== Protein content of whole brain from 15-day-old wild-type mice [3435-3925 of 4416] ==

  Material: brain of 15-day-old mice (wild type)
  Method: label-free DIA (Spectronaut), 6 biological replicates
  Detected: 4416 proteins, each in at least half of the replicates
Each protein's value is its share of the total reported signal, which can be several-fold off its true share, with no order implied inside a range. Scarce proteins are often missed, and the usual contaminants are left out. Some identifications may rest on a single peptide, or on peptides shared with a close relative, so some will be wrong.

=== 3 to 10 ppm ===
gene	description
Abhd10	Palmitoyl-protein thioesterase ABHD10, mitochondrial
Abhd14b	Putative protein-lysine deacylase ABHD14B
Ablim2	Actin-binding LIM protein 2
Ada	Adenosine deaminase
Adam10	Disintegrin and metalloproteinase domain-containing protein 10
Adi1	Acireductone dioxygenase
Ajm1	Apical junction component 1 homolog
Akap10	A-kinase anchor protein 10, mitochondrial
Akt2	RAC-beta serine/threonine-protein kinase
Anapc1	Anaphase-promoting complex subunit 1
Ankib1	Ankyrin repeat and IBR domain-containing protein 1
Ankrd17	Ankyrin repeat domain-containing protein 17
Apbb1ip	Amyloid beta A4 precursor protein-binding family B member 1-interacting protein
Apool	MICOS complex subunit Mic27
App	Amyloid-beta precursor protein
Arglu1	Arginine and glutamate-rich protein 1
Arid1b	AT-rich interactive domain-containing protein 1B
Arid4b	AT-rich interactive domain-containing protein 4B
Armc8	Armadillo repeat-containing protein 8
Armt1	Damage-control phosphatase ARMT1
Arrb2	Beta-arrestin-2
Atp2a3	Sarcoplasmic/endoplasmic reticulum calcium ATPase 3
Atxn2	Ataxin-2
Bag1	BAG family molecular chaperone regulator 1
Bccip	BRCA2 and CDKN1A-interacting protein
Bckdk	Branched-chain alpha-ketoacid dehydrogenase kinase
Bod1l/Bod1	Biorientation of chromosomes in cell division protein 1-like 1
Brap	BRCA1-associated protein
Ca10	Carbonic anhydrase-related protein 10
Ca11	Carbonic anhydrase-related protein 11
Cab39l	Calcium-binding protein 39-like
Cad	Multifunctional protein CAD
Cadm1	Cell adhesion molecule 1
Camk2n2	Calcium/calmodulin-dependent protein kinase II inhibitor 2
Carmil2	Capping protein, Arp2/3 and myosin-I linker protein 2
Castor2	Cytosolic arginine sensor for mTORC1 subunit 2
Ccdc50	Coiled-coil domain-containing protein 50
Ccdc88a	Girdin
Cdc73	Parafibromin
Cdk11b	Cyclin-dependent kinase 11B
Cdk14	Cyclin-dependent kinase 14
Cdk9	Cyclin-dependent kinase 9
Cert1	Ceramide transfer protein
Cetn2	Centrin-2
Cfap47	Cilia and flagella-associated protein 47
Chadl	Chondroadherin-like protein
Chchd7	Coiled-coil-helix-coiled-coil-helix domain-containing protein 7
Chn2	Beta-chimaerin
Cisd3	CDGSH iron-sulfur domain-containing protein 3, mitochondrial
Clcn6	H(+)/Cl(-) exchange transporter 6
Clec2l	C-type lectin domain family 2 member L
Cnbp	CCHC-type zinc finger nucleic acid binding protein
Cnot4	CCR4-NOT transcription complex subunit 4
Coa6	Cytochrome c oxidase assembly factor 6 homolog
Coil	Coilin
Col6a2	Collagen alpha-2(VI) chain
Cpeb2	Cytoplasmic polyadenylation element-binding protein 2
Cpt2	Carnitine O-palmitoyltransferase 2, mitochondrial
Crem/Atf1/Creb1	cAMP-responsive element modulator
Csdc2	Cold shock domain-containing protein C2
Csnk1d	Casein kinase I isoform delta
Csnk1g1	Casein kinase I isoform gamma-1
Ctsf	Cathepsin F
Ctu2	Cytoplasmic tRNA 2-thiolation protein 2
Cygb	Cytoglobin
Czib	CXXC motif containing zinc binding protein
Dact3	Dapper homolog 3
Dcun1d3	DCN1-like protein 3
Ddhd1	Phospholipase DDHD1
Ddhd2	Triacylglycerol hydrolase DDHD2
Derl1	Derlin-1
Dgki	Diacylglycerol kinase iota
Dhx9	ATP-dependent RNA helicase A
Dlg4	Disks large homolog 4
Dlgap2	Disks large-associated protein 2
Dnajb6	DnaJ homolog subfamily B member 6
Dnajc10	DnaJ homolog subfamily C member 10
Dnajc19	Mitochondrial import inner membrane translocase subunit TIM14
Dnajc24	DnaJ homolog subfamily C member 24
Dnal4	Dynein axonemal light chain 4
Dpp7	Dipeptidyl peptidase 2
Dtd2	D-aminoacyl-tRNA deacylase 2
Dusp14	Dual specificity protein phosphatase 14
Dvl3	Segment polarity protein dishevelled homolog DVL-3
Dync2i2	Cytoplasmic dynein 2 intermediate chain 2
Dyrk1a/Dyrk1b	Dual specificity tyrosine-phosphorylation-regulated kinase 1A
Efhc1	EF-hand domain-containing protein 1
Efnb2	Ephrin-B2
Egfr	Epidermal growth factor receptor
Eif2b2	Translation initiation factor eIF2B subunit beta
Elac2	Zinc phosphodiesterase ELAC protein 2
Elp2	Elongator complex protein 2
Elp5	Elongator complex protein 5
Elp6	Elongator complex protein 6
Enpp2	Autotaxin
Enpp5	Ectonucleotide pyrophosphatase/phosphodiesterase family member 5
Epb41	Protein 4.1
Exoc7	Exocyst complex component 7
Fam219a	Protein FAM219A
Fat3	Protocadherin Fat 3
Fbln5	Fibulin-5
Fbxl20	F-box/LRR-repeat protein 20
Fcsk	L-fucose kinase
Fdx2	Ferredoxin-2, mitochondrial
Fgf1	Fibroblast growth factor 1
Flrt2	Leucine-rich repeat transmembrane protein FLRT2
Fmnl2	Formin-like protein 2
Fxyd1	Phospholemman
Gadd45gip1	Large ribosomal subunit protein mL64
Galnt2	Polypeptide N-acetylgalactosaminyltransferase 2
Gan	Gigaxonin
Gar1	H/ACA ribonucleoprotein complex subunit 1
Gc	Vitamin D-binding protein
Gdpgp1	GDP-D-glucose phosphorylase 1
Gfer	FAD-linked sulfhydryl oxidase ALR
Gpc6	Glypican-6
Gpcpd1	Glycerophosphocholine phosphodiesterase GPCPD1
Gpd1l	Glycerol-3-phosphate dehydrogenase 1-like protein
Grip1	Glutamate receptor-interacting protein 1
Grk6	G protein-coupled receptor kinase 6
Gstk1	Glutathione S-transferase kappa 1
Gtf2a1	Transcription initiation factor IIA subunit 1
Gtf2a2	Transcription initiation factor IIA subunit 2
Gtf2f1	General transcription factor IIF subunit 1
Gtpbp4	GTP-binding protein 4
Guca1b	Guanylyl cyclase-activating protein 2
H1-5	Histone H1.5
Hap1	Huntingtin-associated protein 1
Hcls1	Hematopoietic lineage cell-specific protein
Hcn2	Potassium/sodium hyperpolarization-activated cyclic nucleotide-gated channel 2
Hexim1	Protein HEXIM1
Hm13	Signal peptide peptidase
Htt	Huntingtin
Ilkap	Integrin-linked kinase-associated serine/threonine phosphatase 2C
Ip6k1	Inositol hexakisphosphate kinase 1
Isoc2a	Isochorismatase domain-containing protein 2A
Itih2	Inter-alpha-trypsin inhibitor heavy chain H2
Jup	Junction plakoglobin
Kalrn	Kalirin
Kcnj10	ATP-sensitive inward rectifier potassium channel 10
Kctd8	BTB/POZ domain-containing protein KCTD8
Keap1	Kelch-like ECH-associated protein 1
Kif3c	Kinesin-like protein KIF3C
Kng1	Kininogen-1
Lage3	EKC/KEOPS complex subunit Lage3
Lamp5	Lysosome-associated membrane glycoprotein 5
Larp4	La-related protein 4
Lclat1	Lysocardiolipin acyltransferase 1
Lingo2	Leucine-rich repeat and immunoglobulin-like domain-containing nogo receptor-interacting protein 2
Lman2l	VIP36-like protein
Lpp	Lipoma-preferred partner homolog
Lrfn1	Leucine-rich repeat and fibronectin type III domain-containing protein 1
Lrrtm1	Leucine-rich repeat transmembrane neuronal protein 1
Maea	E3 ubiquitin-protein transferase MAEA
Magi1	Membrane-associated guanylate kinase, WW and PDZ domain-containing protein 1
Magi2	Membrane-associated guanylate kinase, WW and PDZ domain-containing protein 2
Magoh	Protein mago nashi homolog
Map3k10	Mitogen-activated protein kinase kinase kinase 10
Map4k3	Mitogen-activated protein kinase kinase kinase kinase 3
Map4k5	Mitogen-activated protein kinase kinase kinase kinase 5
Map9	Microtubule-associated protein 9
Marchf5	E3 ubiquitin-protein ligase MARCHF5
Mark2	Serine/threonine-protein kinase MARK2
Mark3	MAP/microtubule affinity-regulating kinase 3
Mblac1	Metallo-beta-lactamase domain-containing protein 1
Mboat7	Membrane-bound acylglycerophosphatidylinositol O-acyltransferase MBOAT7
Micu3	Calcium uptake protein 3, mitochondrial
Mindy2	Ubiquitin carboxyl-terminal hydrolase MINDY-2
Mkrn2	E3 ubiquitin-protein ligase makorin-2
Mllt11	Protein AF1q
Mrpl17	Large ribosomal subunit protein bL17m
Mrpl2	Large ribosomal subunit protein uL2m
Mrpl47	Large ribosomal subunit protein uL29m
Mrps17	Small ribosomal subunit protein uS17m
Mrps18b	Small ribosomal subunit protein mS40
Mrps30	Large ribosomal subunit protein mL65
Mrps35	Small ribosomal subunit protein mS35
Mrps7	Small ribosomal subunit protein uS7m
Msrb2	Methionine-R-sulfoxide reductase B2, mitochondrial
Mturn	Maturin
Myo5b	Unconventional myosin-Vb
Mzt1	Mitotic-spindle organizing protein 1
Naa20	N-alpha-acetyltransferase 20
Nap1l5	Nucleosome assembly protein 1-like 5
Nfia	Nuclear factor 1 A-type
Nfib	Nuclear factor 1 B-type
Nmral1	NmrA-like family domain-containing protein 1
Nrxn3	Neurexin-3
Ntng1	Netrin-G1
Ntng2	Netrin-G2
Nubp1	Cytosolic Fe-S cluster assembly factor NUBP1
Nubp2	Cytosolic Fe-S cluster assembly factor NUBP2
Nup35	Nucleoporin NUP35
Nxt2/Nxt1	NTF2-related export protein 2
Opalin	Opalin
Os9	Protein OS-9
P04946	Ig kappa chain V-V region NQ5-89.4
P2ry12	P2Y purinoceptor 12
Paf1	RNA polymerase II-associated factor 1 homolog
Palm3	Paralemmin-3
Pam	Peptidyl-glycine alpha-amidating monooxygenase
Pam16	Mitochondrial import inner membrane translocase subunit TIM16
Pank4	4'-phosphopantetheine phosphatase
Pbdc1	Protein PBDC1
Pbx1	Pre-B-cell leukemia transcription factor 1
Pdcd6ip	Programmed cell death 6-interacting protein
Pdk2	[Pyruvate dehydrogenase (acetyl-transferring)] kinase isozyme 2, mitochondrial
Pdlim4	PDZ and LIM domain protein 4
Pdxdc1	Pyridoxal-dependent decarboxylase domain-containing protein 1
Penk	Proenkephalin-A
Pgap1	GPI inositol-deacylase
Pin4	Peptidyl-prolyl cis-trans isomerase NIMA-interacting 4
Pip5k1a	Phosphatidylinositol 4-phosphate 5-kinase type-1 alpha
Pip5k1c	Phosphatidylinositol 4-phosphate 5-kinase type-1 gamma
Plec	Plectin
Plin3	Perilipin-3
Plxnc1	Plexin-C1
Pnck	Calcium/calmodulin-dependent protein kinase type 1B
Pnpla8	Calcium-independent phospholipase A2-gamma
Polr1c	DNA-directed RNA polymerases I and III subunit RPAC1
Polr2c	DNA-directed RNA polymerase II subunit RPB3
Pon2	Serum paraoxonase/arylesterase 2
Ppig	Peptidyl-prolyl cis-trans isomerase G
Ppm1l	Protein phosphatase 1L
Ppp3cc	Serine/threonine-protein phosphatase 2B catalytic subunit gamma isoform
Ppp4r2	Serine/threonine-protein phosphatase 4 regulatory subunit 2
Ppp6r3	Serine/threonine-protein phosphatase 6 regulatory subunit 3
Prkcz	Protein kinase C zeta type
Prr7	Proline-rich protein 7
Prrc1	Protein PRRC1
Prrc2c	Protein PRRC2C
Psen1/Psen2	Presenilin-1
Psip1	PC4 and SFRS1-interacting protein
Psme3ip1	PSME3-interacting protein
Ptk7	Inactive tyrosine-protein kinase 7
Pum2	Pumilio homolog 2
Q9D9H8	Mitochondrial protein C2orf69 homolog
Rab15	Ras-related protein Rab-15
Rab2b	Ras-related protein Rab-2B
Rab6a	Ras-related protein Rab-6A
Rabac1	Prenylated Rab acceptor protein 1
Ranbp6	Ran-binding protein 6
Ranbp9	Ran-binding protein 9
Rasgrf2	Ras-specific guanine nucleotide-releasing factor 2
Rbm15	RNA-binding protein 15
Rbm39	RNA-binding protein 39
Rdh13	Retinol dehydrogenase 13
Reep1	Receptor expression-enhancing protein 1
Rem2	GTP-binding protein REM 2
Retreg3	Reticulophagy regulator 3
Rgs20	Regulator of G-protein signaling 20
Rgs8	Regulator of G-protein signaling 8
Rhoc	Rho-related GTP-binding protein RhoC
Rhot2	Mitochondrial Rho GTPase 2
Rit2	GTP-binding protein Rit2
Rnf2	E3 ubiquitin-protein ligase RING2
Robo1	Roundabout homolog 1
Rogdi	Protein rogdi homolog
Rps6ka5	Ribosomal protein S6 kinase alpha-5
Rraga	Ras-related GTP-binding protein A
Rufy1	RUN and FYVE domain-containing protein 1
S1pr1	Sphingosine 1-phosphate receptor 1
Sap30l	Histone deacetylase complex subunit SAP30L
Sart1	U4/U6.U5 tri-snRNP-associated protein 1
Sash1	SAM and SH3 domain-containing protein 1
Satb1	DNA-binding protein SATB1
Scaf8/Scaf4	SR-related and CTD-associated factor 8
Scamp2	Secretory carrier-associated membrane protein 2
Scfd2	Sec1 family domain-containing protein 2
Sec24a	Protein transport protein Sec24A
Selenbp1	Methanethiol oxidase
Serinc5	Serine incorporator 5
Serpina10	Protein Z-dependent protease inhibitor
Serpina1b	Alpha-1-antitrypsin 1-2
Serpini1	Neuroserpin
Sez6	Seizure protein 6
Sh3pxd2b	SH3 and PX domain-containing protein 2B
Slc12a1	Solute carrier family 12 member 1
Slc14a1	Urea transporter 1
Slc25a25	Mitochondrial adenyl nucleotide antiporter SLC25A25
Slc29a2	Equilibrative nucleoside transporter 2
Slc4a1	Band 3 anion transport protein
Slc6a9	Sodium- and chloride-dependent glycine transporter 1
Slc7a11	Cystine/glutamate transporter
Slc9a7	Sodium/hydrogen exchanger 7
Smarcd1	SWI/SNF-related matrix-associated actin-dependent regulator of chromatin subfamily D member 1
Smcr8	Guanine nucleotide exchange protein SMCR8
Snrpb	Small nuclear ribonucleoprotein-associated protein B
Snx17	Sorting nexin-17
Snx33	Sorting nexin-33
Sorcs3	VPS10 domain-containing receptor SorCS3
Sos1	Son of sevenless homolog 1
Spag6	Sperm-associated antigen 6
Spire1	Protein spire homolog 1
Ssr1	Translocon-associated protein subunit alpha
Stard10	START domain-containing protein 10
Stat1	Signal transducer and activator of transcription 1
Stat3	Signal transducer and activator of transcription 3
Stxbp5l	Syntaxin-binding protein 5-like
Supt4h1a/Supt4h1b	Transcription elongation factor SPT4-A
Tacc1	Transforming acidic coiled-coil-containing protein 1
Tamm41	Phosphatidate cytidylyltransferase, mitochondrial
Tanc2	Protein TANC2
Tax1bp1	Tax1-binding protein 1 homolog
Tcp11l1	T-complex protein 11-like protein 1
Tdrd1	Tudor domain-containing protein 1
Tecpr1	Tectonin beta-propeller repeat-containing protein 1
Tenm3	Teneurin-3
Thoc6	THO complex subunit 6 homolog
Timm22	Mitochondrial import inner membrane translocase subunit Tim22
Tma7	Translation machinery-associated protein 7
Tmed2	Transmembrane emp24 domain-containing protein 2
Tmem43	Transmembrane protein 43
Tmem87a	Transmembrane protein 87A
Tmod3	Tropomodulin-3
Tomm20	Mitochondrial import receptor subunit TOM20 homolog
Tp53rkb	EKC/KEOPS complex subunit Tp53rkb
Trappc13	Trafficking protein particle complex subunit 13
Trim67	Tripartite motif-containing protein 67
Tsc2	Tuberin
Tsc22d1	TSC22 domain family protein 1
Ttbk1	Tau-tubulin kinase 1
Tubgcp3	Gamma-tubulin complex component 3
Txlna	Alpha-taxilin
Uap1l1	UDP-N-acetylhexosamine pyrophosphorylase-like protein 1
Ubac1	Ubiquitin-associated domain-containing protein 1
Ubash3b	Ubiquitin-associated and SH3 domain-containing protein B
Ube2f	NEDD8-conjugating enzyme UBE2F
Ubqln1	Ubiquilin-1
Ubr3	E3 ubiquitin-protein ligase UBR3
Uck1	Uridine-cytidine kinase 1
Unc119b	Protein unc-119 homolog B
Usp24	Ubiquitin carboxyl-terminal hydrolase 24
Vamp3	Vesicle-associated membrane protein 3
Vangl1	Vang-like protein 1
Vps29	Vacuolar protein sorting-associated protein 29
Vps41	Vacuolar protein sorting-associated protein 41 homolog
Vps53	Vacuolar protein sorting-associated protein 53 homolog
Washc3	WASH complex subunit 3
Xpo7	Exportin-7
Ybx3	Y-box-binding protein 3
Yif1b	Protein YIF1B
Zc3h14	Zinc finger CCCH domain-containing protein 14
Zfand2b	AN1-type zinc finger protein 2B
Zfand6	AN1-type zinc finger protein 6
Znf207	BUB3-interacting and GLEBS motif-containing protein ZNF207
Znf365	Protein ZNF365

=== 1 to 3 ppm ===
symbol	description
Abca1	Phospholipid-transporting ATPase ABCA1
Abhd4	(Lyso)-N-acylphosphatidylethanolamine lipase
Acan	Aggrecan core protein
Acbd5	Acyl-CoA-binding domain-containing protein 5
Actl6a	Actin-like protein 6A
Akap9	A-kinase anchor protein 9
Arhgap33	Rho GTPase-activating protein 33
Arhgef7	Rho guanine nucleotide exchange factor 7
Arhgef9	Rho guanine nucleotide exchange factor 9
Arpp19	cAMP-regulated phosphoprotein 19
Bcl2l2	Bcl-2-like protein 2
Bclaf1	Bcl-2-associated transcription factor 1
Bcs1l	Mitochondrial chaperone BCS1
Btf3	Transcription factor BTF3
Bysl	Bystin
Ccdc43	Coiled-coil domain-containing protein 43
Cd44	CD44 antigen
Cdc23	Cell division cycle protein 23 homolog
Cdh8	Cadherin-8
Cdk17	Cyclin-dependent kinase 17
Chlsn	Cholesin
Chn1	N-chimaerin
Clint1	Clathrin interactor 1
Cnksr2	Connector enhancer of kinase suppressor of ras 2
Cntnap5a	Contactin-associated protein like 5-1
Col6a1	Collagen alpha-1(VI) chain
Cpsf3	Cleavage and polyadenylation specificity factor subunit 3
Cpt1a	Carnitine O-palmitoyltransferase 1, liver isoform
Crabp1	Cellular retinoic acid-binding protein 1
Csmd1	CUB and sushi domain-containing protein 1
Ctnnd1	Catenin delta-1
Cttnbp2	Cortactin-binding protein 2
Cuedc2	CUE domain-containing protein 2
Dclk2	Serine/threonine-protein kinase DCLK2
Desi1	Desumoylating isopeptidase 1
Dhx36	ATP-dependent DNA/RNA helicase DHX36
Dnajb2	DnaJ homolog subfamily B member 2
Dock9	Dedicator of cytokinesis protein 9
Dpp9	Dipeptidyl peptidase 9
Dus3l	tRNA-dihydrouridine(47) synthase [NAD(P)(+)]-like
Eogt	EGF domain-specific O-linked N-acetylglucosamine transferase
Epn2	Epsin-2
Esyt2	Extended synaptotagmin-2
Exoc6b	Exocyst complex component 6B
Faap100	Fanconi anemia core complex-associated protein 100
Fads1	Acyl-CoA (8-3)-desaturase
Fam91a1	Protein FAM91A1
Far1	Fatty acyl-CoA reductase 1
Fbxl17	F-box/LRR-repeat protein 17
Fetub	Fetuin-B
Fhip2a	FHF complex subunit HOOK interacting protein 2A
Fhod3	FH1/FH2 domain-containing protein 3
Fkbp15	FK506-binding protein 15
Gcat	2-amino-3-ketobutyrate coenzyme A ligase, mitochondrial
Gfra2	GDNF family receptor alpha-2
Golga7	Golgin subfamily A member 7
Gria4	Glutamate receptor 4
Gstm7	Glutathione S-transferase Mu 7
Hemk2	Methyltransferase HEMK2
Hsd17b7	3-keto-steroid reductase/17-beta-hydroxysteroid dehydrogenase 7
Hspa12b	Heat shock 70 kDa protein 12B
Hspa14	Heat shock 70 kDa protein 14
Ikbkg	NF-kappa-B essential modulator
Jpt2	Jupiter microtubule associated homolog 2
Kazn	Kazrin
Kcna2	Potassium voltage-gated channel subfamily A member 2
Larp7	La-related protein 7
Limch1	LIM and calponin homology domains-containing protein 1
Lpcat1	Lysophosphatidylcholine acyltransferase 1
Lrrfip2	Leucine-rich repeat flightless-interacting protein 2
Lrrtm2	Leucine-rich repeat transmembrane neuronal protein 2
Lzts3	Leucine zipper putative tumor suppressor 3
Map7d2	MAP7 domain-containing protein 2
Mcur1	Mitochondrial calcium uniporter regulator 1
Mef2d	Myocyte-specific enhancer factor 2D
Mobp	Myelin-associated oligodendrocyte basic protein
Morn4	MORN repeat-containing protein 4
Mrpl14	Large ribosomal subunit protein uL14m
Mrpl19	Large ribosomal subunit protein bL19m
Mta3	Metastasis-associated protein MTA3
Mybbp1a	Myb-binding protein 1A
Myl9	Myosin regulatory light polypeptide 9
Ncbp1	Nuclear cap-binding protein subunit 1
Nkiras1	NF-kappa-B inhibitor-interacting Ras-like protein 1
Nr2f1	COUP transcription factor 1
Ntpcr	Cancer-related nucleoside-triphosphatase homolog
Nup133	Nuclear pore complex protein Nup133
Pak6	Serine/threonine-protein kinase PAK 6
Pard6b/Pard6g/Pard6a	Partitioning defective 6 homolog beta
Pde4a	3',5'-cyclic-AMP phosphodiesterase 4A
Pgs1	CDP-diacylglycerol--glycerol-3-phosphate 3-phosphatidyltransferase, mitochondrial
Pih1d1	PIH1 domain-containing protein 1
Pisd	Phosphatidylserine decarboxylase proenzyme, mitochondrial
Pja1	E3 ubiquitin-protein ligase Praja-1
Plcb3	1-phosphatidylinositol 4,5-bisphosphate phosphodiesterase beta-3
Plxna3	Plexin-A3
Polr2a	DNA-directed RNA polymerase II subunit RPB1
Ppp1r18	Phostensin
Prdx5	Peroxiredoxin-5, mitochondrial
Prepl	Prolyl endopeptidase-like
Rbm22	Pre-mRNA-splicing factor RBM22
Retreg2	Reticulophagy regulator 2
Rnf115	E3 ubiquitin-protein ligase RNF115
Rnf25	E3 ubiquitin-protein ligase RNF25
Rpa1	Replication protein A 70 kDa DNA-binding subunit
Rubcnl	Protein associated with UVRAG as autophagy enhancer
Sema4d	Semaphorin-4D
Septin10	Septin-10
Serpina1d	Alpha-1-antitrypsin 1-4
Shisa7	Protein shisa-7
Shisa9	Protein shisa-9
Slc12a9	Solute carrier family 12 member 9
Slc4a7	Sodium bicarbonate cotransporter 3
Slk	STE20-like serine/threonine-protein kinase
Smad2	Mothers against decapentaplegic homolog 2
Smap	Small acidic protein
Snrk	SNF-related serine/threonine-protein kinase
Spart	Spartin
Spats2	Spermatogenesis-associated serine-rich protein 2
Specc1l	Cytospin-A
Sstr2	Somatostatin receptor type 2
St6galnac1	Alpha-N-acetylgalactosaminide alpha-2,6-sialyltransferase 1
Stmn4	Stathmin-4
Stx5	Syntaxin-5
Supt6h	Transcription elongation factor SPT6
Sycp2	Synaptonemal complex protein 2
Syncrip	Heterogeneous nuclear ribonucleoprotein Q
Tafa5	Chemokine-like protein TAFA-5
Tax1bp3	Tax1-binding protein 3
Tdrd3	Tudor domain-containing protein 3
Thoc3	THO complex subunit 3
Trank1	TPR and ankyrin repeat-containing protein 1
Trhde	Thyrotropin-releasing hormone-degrading ectoenzyme
Ttc39b	Tetratricopeptide repeat protein 39B
Ttc9c	Tetratricopeptide repeat protein 9C
Ubl7	Ubiquitin-like protein 7
Uchl5	Ubiquitin carboxyl-terminal hydrolase isozyme L5
Ufl1	E3 UFM1-protein ligase 1
Unk	RING finger protein unkempt homolog
Uqcc2	Ubiquinol-cytochrome c reductase complex assembly factor 2
Vkorc1	Vitamin K epoxide reductase complex subunit 1
Zer1	Protein zer-1 homolog
Zfand5	AN1-type zinc finger protein 5
Zyg11b	Protein zyg-11 homolog B